**Dimethyl sulfone**

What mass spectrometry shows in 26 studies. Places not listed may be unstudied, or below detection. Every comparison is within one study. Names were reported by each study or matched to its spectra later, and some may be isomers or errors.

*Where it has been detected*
- blood plasma (Homo sapiens)  10 studies
- urine (Homo sapiens)  3 studies
- skeletal muscle (Bos taurus)  2 studies
- blood serum (Homo sapiens)  2 studies
- blood serum (Mus musculus)  2 studies
- blood plasma (Mus musculus)  2 studies
- blood serum (Homo sapiens with Plasmodium falciparum)  1 study
- cerebrospinal fluid (Homo sapiens)  1 study
- blood plasma (Mus musculus with Plasmodium chabaudi)  1 study
- cecum (Mus musculus with Escherichia coli)  1 study
- heart (Mus musculus)  1 study
- colon mucosa (Mus musculus)  1 study
- rumen fluid (Ovis aries)  1 study
- right ventricle (Rattus norvegicus)  1 study
- blood plasma (Rattus norvegicus)  1 study
- feces (microbial community with Homo sapiens)  1 study

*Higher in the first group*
- grass-fed (pasture-finished) vs grain-fed, in longissimus dorsi muscle (ribeye) of Black Angus cattle: 4-fold (n=8)
- borate preservative vs no preservative, in mid-stream spot urine from adult volunteers: 2.5-fold (n=13)

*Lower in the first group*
- ozone vs air exposure, both on normal drinking water, in serum of adult male C57BL/6J mice: 2.1-fold (n=8)
- Plasmodium falciparum malaria vs before infection, in serum of children: 1.5-fold (n=99)
- maternal high-fat diet in gestation and lactation vs control diet, offspring on control diet, in serum of adult male C57BL/6J mice: 2.6-fold (n=7)
- maternal high-fat diet in gestation and lactation vs control diet, offspring on high-fat diet, in serum of adult male C57BL/6J mice: 2.9-fold (n=7)
- post-infectious ME/CFS vs healthy volunteers, in cerebrospinal fluid of adult human volunteers: 2.2-fold (n=17)
- SC144 vs vehicle, both in monocrotaline rats, in right ventricular free wall of adult male rats: 2.2-fold (n=10)